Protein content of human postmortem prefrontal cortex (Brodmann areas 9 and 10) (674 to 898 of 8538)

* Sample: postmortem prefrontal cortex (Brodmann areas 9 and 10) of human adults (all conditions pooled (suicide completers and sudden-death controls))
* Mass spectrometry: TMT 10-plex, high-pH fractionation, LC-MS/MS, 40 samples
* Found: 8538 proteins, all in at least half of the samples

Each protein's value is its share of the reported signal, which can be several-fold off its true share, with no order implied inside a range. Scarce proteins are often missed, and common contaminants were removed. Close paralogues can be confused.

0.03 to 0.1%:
* AGK Acylglycerol kinase, mitochondrial [Q53H12]
* AHCY Adenosylhomocysteinase [P23526]
* CAMSAP2 Calmodulin-regulated spectrin-associated protein 2 [Q08AD1]
* DPP10 Inactive dipeptidyl peptidase 10 [Q8N608]
* EEF1G Elongation factor 1-gamma [P26641]
* HDLBP Vigilin [Q00341]
* HPRT1 Hypoxanthine-guanine phosphoribosyltransferase [P00492]
* KIF3A Kinesin-like protein KIF3A [E9PES4]
* MAOA Amine oxidase [flavin-containing] A [P21397]
* MINK1 Misshapen-like kinase 1 [Q8N4C8]
* MYO6 Unconventional myosin-VI [Q9UM54]
* NDUFB7 NADH dehydrogenase [ubiquinone] 1 beta subcomplex subunit 7 [P17568]
* SNX2 Sorting nexin-2 [O60749]
* XRCC5 X-ray repair cross-complementing protein 5 [P13010]

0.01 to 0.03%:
* ABHD10 Palmitoyl-protein thioesterase ABHD10, mitochondrial [Q9NUJ1]
* ACAA2 3-ketoacyl-CoA thiolase, mitochondrial [P42765]
* ACAD9 Complex I assembly factor ACAD9, mitochondrial [Q9H845]
* ACO1 Cytoplasmic aconitate hydratase [P21399]
* ACOT13 Acyl-coenzyme A thioesterase 13 [Q9NPJ3]
* ACSL6 Long-chain-fatty-acid--CoA ligase 6 [Q9UKU0]
* ACYP2 Acylphosphatase-2 [P14621]
* ADAM22 Disintegrin and metalloproteinase domain-containing protein 22 [Q9P0K1]
* ADAR Double-stranded RNA-specific adenosine deaminase [P55265]
* AFDN Afadin [P55196]
* AHSA1 Activator of 90 kDa heat shock protein ATPase homolog 1 [O95433]
* AK1 Adenylate kinase isoenzyme 1 [Q5T9B7]
* AK3 GTP:AMP phosphotransferase AK3, mitochondrial [Q9UIJ7]
* AP1B1 AP-1 complex subunit beta-1 [Q10567]
* AP2S1 AP-2 complex subunit sigma [M0QYZ2]
* APEH Acylamino-acid-releasing enzyme [C9JIF9]
* APMAP Adipocyte plasma membrane-associated protein [Q9HDC9]
* ARFGEF2 Brefeldin A-inhibited guanine nucleotide-exchange protein 2 [Q9Y6D5]
* ATP6V1D V-type proton ATPase subunit D [Q9Y5K8]
* ATP9A Probable phospholipid-transporting ATPase IIA [O75110]
* AUH Methylglutaconyl-CoA hydratase, mitochondrial [Q13825]
* BCAP29 B-cell receptor-associated protein 29 [Q9UHQ4]
* BRSK2 Serine/threonine-protein kinase BRSK2 [Q8IWQ3]
* CAMK1D Calcium/calmodulin-dependent protein kinase type 1D [Q8IU85]
* CAMK2G Calcium/calmodulin-dependent protein kinase type II subunit gamma [Q13555]
* CAMKK2 Calcium/calmodulin-dependent protein kinase kinase 2 [Q96RR4]
* CAPN1 Calpain-1 catalytic subunit [P07384]
* CAPZA1 F-actin-capping protein subunit alpha-1 [P52907]
* CARS1 Cysteine--tRNA ligase, cytoplasmic [P49589]
* CCDC88A Girdin [Q3V6T2]
* CD9 Tetraspanin [G8JLH6]
* CDH13 Cadherin-13 [P55290]
* CHMP4B Charged multivesicular body protein 4b [Q9H444]
* CLU Clusterin [P10909]
* CNTN2 Contactin-2 [Q02246]
* COL6A3 Collagen alpha-3(VI) chain [P12111]
* COPA Coatomer subunit alpha [P53621]
* COPB2 Coatomer subunit beta' [P35606]
* CORO1C Coronin-1C [Q9ULV4]
* CORO2B Coronin-2B [Q9UQ03]
* COTL1 Coactosin-like protein [Q14019]
* CSE1L Exportin-2 [P55060]
* CTNND1 Catenin delta-1 [O60716]
* CTNND2 Catenin delta-2 [Q9UQB3]
* CTTN Src substrate cortactin [Q14247]
* CUL1 Cullin-1 [Q13616]
* CUL2 Cullin-2 [Q13617]
* CUL3 Cullin-3 [Q13618]
* CUL5 Cullin-5 [Q93034]
* CYCS Cytochrome c [P99999]
* CYRIB CYFIP-related Rac1 interactor B [Q9NUQ9]
* DAAM1 Disheveled-associated activator of morphogenesis 1 [Q9Y4D1]
* DARS1 Aspartate--tRNA ligase, cytoplasmic [P14868]
* DBI Acyl-CoA-binding protein [P07108]
* DCLK2 Serine/threonine-protein kinase DCLK2 [Q8N568]
* DDX17 Probable ATP-dependent RNA helicase DDX17 [Q92841]
* DGLUCY D-glutamate cyclase, mitochondrial [Q7Z3D6]
* DIP2B Disco-interacting protein 2 homolog B [Q9P265]
* DLG1 Disks large homolog 1 [Q12959]
* DLG3 Discs, large homolog 3 (Neuroendocrine-dlg, Drosophila), isoform CRA_b [Q5JUW8]
* DMTN Dematin [Q08495]
* DNAJA2 DnaJ homolog subfamily A member 2 [O60884]
* DNAJB1 DnaJ homolog subfamily B member 1 [P25685]
* DNAJC11 DnaJ homolog subfamily C member 11 [Q9NVH1]
* DSTN Destrin [P60981]
* DYNC1LI1 Cytoplasmic dynein 1 light intermediate chain 1 [Q9Y6G9]
* DYNC1LI2 Cytoplasmic dynein 1 light intermediate chain 2 [O43237]
* EEF1B2 Elongation factor 1-beta [P24534]
* EFHD2 EF-hand domain-containing protein D2 [Q96C19]
* EIF3C Eukaryotic translation initiation factor 3 subunit C [Q99613]
* EIF4A1 Eukaryotic initiation factor 4A-I [P60842]
* EIF4G3 Eukaryotic translation initiation factor 4 gamma 3 [O43432]
* ERLIN2 Erlin-2 [O94905]
* ERP29 Endoplasmic reticulum resident protein 29 [P30040]
* ESYT1 Extended synaptotagmin-1 [Q9BSJ8]
* FN3K Fructosamine-3-kinase [Q9H479]
* GABBR1 Gamma-aminobutyric acid type B receptor subunit 1 [Q9UBS5]
* GANAB Neutral alpha-glucosidase AB [Q14697]
* GNAQ Guanine nucleotide-binding protein G(q) subunit alpha [P50148]
* GNAS Guanine nucleotide-binding protein G(s) subunit alpha isoforms short [P63092]
* GNG2 Guanine nucleotide-binding protein subunit gamma [G3V2N0]
* GNL1 Guanine nucleotide-binding protein-like 1 [P36915]
* GOLGA3 Golgin subfamily A member 3 [Q08378]
* GOLGB1 Golgin subfamily B member 1 [Q14789]
* GPR158 Metabotropic glycine receptor [Q5T848]
* GRIN1 Glutamate receptor ionotropic, NMDA 1 [Q05586]
* GSR Glutathione reductase, mitochondrial [P00390]
* GSS Glutathione synthetase [P48637]
* H2AC20 Histone H2A type 2-C [Q16777]
* HADH Hydroxyacyl-coenzyme A dehydrogenase, mitochondrial [E9PF18]
* HECTD4 Probable E3 ubiquitin-protein ligase HECTD4 [F8VWT9]
* HEPACAM Hepatic and glial cell adhesion molecule [Q14CZ8]
* HGS Hepatocyte growth factor-regulated tyrosine kinase substrate [O14964]
* HMOX2 Heme oxygenase 2 [A0A087WT44]
* HNRNPH2 Heterogeneous nuclear ribonucleoprotein H2 [P55795]
* HNRNPUL2 Heterogeneous nuclear ribonucleoprotein U-like protein 2 [Q1KMD3]
* HZGJ Dynein axonemal assembly factor 10 [Q86YQ0]
* IARS1 Isoleucine--tRNA ligase, cytoplasmic [P41252]
* IDH1 Isocitrate dehydrogenase [NADP] cytoplasmic [O75874]
* IDH3G Isocitrate dehydrogenase [NAD] subunit gamma, mitochondrial [P51553]
* KCNAB2 Voltage-gated potassium channel subunit beta-2 [Q13303]
* KIF2A Kinesin-like protein KIF2A [O00139]
* KIF5B Kinesin-1 heavy chain [P33176]
* LARP1 La-related protein 1 [Q6PKG0]
* LGI1 Leucine-rich glioma-inactivated protein 1 [O95970]
* LRRC47 Leucine-rich repeat-containing protein 47 [Q8N1G4]
* LTA4H Leukotriene A-4 hydrolase [P09960]
* MECP2 Methyl-CpG-binding protein 2 [A0A087WXF0]
* MFN2 Mitofusin-2 [O95140]
* MICAL3 [F-actin]-monooxygenase MICAL3 [Q7RTP6]
* MMUT Methylmalonyl-CoA mutase, mitochondrial [P22033]
* MOG Myelin-oligodendrocyte glycoprotein [Q16653]
* MPP2 MAGUK p55 subfamily member 2 [Q14168]
* MTCH1 Mitochondrial carrier homolog 1 [Q9NZJ7]
* MVP Major vault protein [Q14764]
* NAA15 N-alpha-acetyltransferase 15, NatA auxiliary subunit [Q9BXJ9]
* NADK2 NAD kinase 2, mitochondrial [Q4G0N4]
* NDRG2 Protein NDRG2 [Q9UN36]
* NDUFA13 NADH dehydrogenase [ubiquinone] 1 alpha subcomplex subunit 13 [Q9P0J0]
* NDUFA2 NADH dehydrogenase [ubiquinone] 1 alpha subcomplex subunit 2 [O43678]
* NDUFA9 NADH dehydrogenase [ubiquinone] 1 alpha subcomplex subunit 9, mitochondrial [Q16795]
* NDUFB10 NADH dehydrogenase [ubiquinone] 1 beta subcomplex subunit 10 [O96000]
* NECAP1 Adaptin ear-binding coat-associated protein 1 [Q8NC96]
* NF1 Neurofibromin [P21359]
* NFS1 Cysteine desulfurase [Q9Y697]
* NHERF1 Na(+)/H(+) exchange regulatory cofactor NHE-RF1 [O14745]
* NIPSNAP2 Protein NipSnap homolog 2 [O75323]
* NIT2 Omega-amidase NIT2 [Q9NQR4]
* NONO Non-POU domain-containing octamer-binding protein [Q15233]
* NTM Neurotrimin [Q9P121]
* OLA1 Obg-like ATPase 1 [J3KQ32]
* OPTN Optineurin [Q96CV9]
* PACS1 Phosphofurin acidic cluster sorting protein 1 [Q6VY07]
* PADI2 Protein-arginine deiminase type-2 [Q9Y2J8]
* PAICS Bifunctional phosphoribosylaminoimidazole carboxylase/phosphoribosylaminoimidazole succinocarboxamide synthetase [P22234]
* PCDH1 Protocadherin-1 [Q08174]
* PCSK1N ProSAAS [Q9UHG2]
* PFKL ATP-dependent 6-phosphofructokinase, liver type [P17858]
* PHYHIP Phytanoyl-CoA hydroxylase-interacting protein [Q92561]
* PIP5K1C Phosphatidylinositol 4-phosphate 5-kinase type-1 gamma [O60331]
* PITRM1 Presequence protease, mitochondrial [Q5JRX3]
* PLS3 Plastin-3 [P13797]
* PPP1R21 Protein phosphatase 1 regulatory subunit 21 [Q6ZMI0]
* PPP1R7 Protein phosphatase 1 regulatory subunit 7 [Q15435]
* PPP1R9B Neurabin-2 [Q96SB3]
* PPP2R2A Serine/threonine-protein phosphatase 2A 55 kDa regulatory subunit B alpha isoform [P63151]
* PPP2R5D Serine/threonine-protein phosphatase 2A 56 kDa regulatory subunit delta isoform [Q14738]
* PRKACB cAMP-dependent protein kinase catalytic subunit beta [P22694]
* PRKCE Protein kinase C epsilon type [Q02156]
* PRPF8 Pre-mRNA-processing-splicing factor 8 [Q6P2Q9]
* PRXL2A Peroxiredoxin-like 2A [Q9BRX8]
* PSIP1 PC4 and SFRS1-interacting protein [O75475]
* PSMA6 Proteasome subunit alpha type [G3V5Z7]
* PSMD2 26S proteasome non-ATPase regulatory subunit 2 [Q13200]
* PSMD3 26S proteasome non-ATPase regulatory subunit 3 [O43242]
* PTPN23 Tyrosine-protein phosphatase non-receptor type 23 [Q9H3S7]
* PTPRS Receptor-type tyrosine-protein phosphatase S [Q13332]
* RAB10 Ras-related protein Rab-10 [P61026]
* RAB18 Ras-related protein Rab-18 [Q9NP72]
* RAB3GAP1 Rab3 GTPase-activating protein catalytic subunit [Q15042]
* RAN GTP-binding nuclear protein Ran [J3KQE5]
* RANBP2 E3 SUMO-protein ligase RanBP2 [P49792]
* RAP2A Ras-related protein Rap-2a [P10114]
* RAPGEF2 Rap guanine nucleotide exchange factor 2 [Q9Y4G8]
* RAPGEF4 Rap guanine nucleotide exchange factor 4 [Q8WZA2]
* RARS1 Arginine--tRNA ligase, cytoplasmic [P54136]
* RDX Radixin [P35241]
* RPL13 Large ribosomal subunit protein eL13 [P26373]
* RPL23A Large ribosomal subunit protein uL23 [P62750]
* RPL6 Large ribosomal subunit protein eL6 [Q02878]
* RPS6 Small ribosomal subunit protein eS6 [P62753]
* RUVBL2 RuvB-like 2 [Q9Y230]
* SAMM50 Sorting and assembly machinery component 50 homolog [Q9Y512]
* SARS Serine--tRNA ligase, cytoplasmic [Q5T5C7]
* SCG3 Secretogranin-3 [Q8WXD2]
* SEPTIN4 Septin-4 [O43236]
* SEPTIN6 Septin-6 [Q14141]
* SFXN3 Sideroflexin-3 [Q9BWM7]
* SH3GL1 Endophilin-A2 [Q99961]
* SHANK2 SH3 and multiple ankyrin repeat domains protein 2 [Q9UPX8]
* SHTN1 Shootin-1 [A0MZ66]
* SIPA1L1 Signal-induced proliferation-associated 1-like protein 1 [O43166]
* SLC12A2 Solute carrier family 12 member 2 [P55011]
* SLC1A3 Excitatory amino acid transporter 1 [P43003]
* SLC4A4 Electrogenic sodium bicarbonate cotransporter 1 [Q9Y6R1]
* SLC8A1 Sodium/calcium exchanger 1 [P32418]
* SMC1A Structural maintenance of chromosomes protein 1A [Q14683]
* SNRNP200 U5 small nuclear ribonucleoprotein 200 kDa helicase [O75643]
* SORBS2 Sorbin and SH3 domain-containing protein 2 [O94875]
* SRGAP2 SLIT-ROBO Rho GTPase-activating protein 2 [O75044]
* SRSF1 Serine/arginine-rich-splicing factor 1 [J3KTL2]
* SSBP1 Single-stranded DNA-binding protein, mitochondrial [Q04837]
* STOML2 Stomatin-like protein 2, mitochondrial [Q9UJZ1]
* STXBP5 Syntaxin-binding protein 5 [Q5T5C0]
* SUCLG1 Succinate--CoA ligase [ADP/GDP-forming] subunit alpha, mitochondrial [P53597]
* SYNPO Synaptopodin [Q8N3V7]
* TJP1 Tight junction protein 1 (Zona occludens 1), isoform CRA_a [G3V1L9]
* TPD52 Tumor protein D52 [P55327]
* TPM1 Tropomyosin 1 (Alpha), isoform CRA_f [Q6ZN40]
* TPP2 Tripeptidyl-peptidase 2 [Q5VZU9]
* TPPP3 Tubulin polymerization-promoting protein family member 3 [Q9BW30]
* TUBB2A Tubulin beta-2A chain [Q13885]
* UBE2N Ubiquitin-conjugating enzyme E2 N [P61088]
* UBE2O (E3-independent) E2 ubiquitin-conjugating enzyme [Q9C0C9]
* USO1 General vesicular transport factor p115 [O60763]
* USP7 Ubiquitin carboxyl-terminal hydrolase 7 [Q93009]
* UTRN Utrophin [P46939]
* VGF Neurosecretory protein VGF [O15240]
* VPS13D Intermembrane lipid transfer protein VPS13D [Q5THJ4]
* WASF1 Actin-binding protein WASF1 [Q92558]
* WBP2 WW domain-binding protein 2 [Q969T9]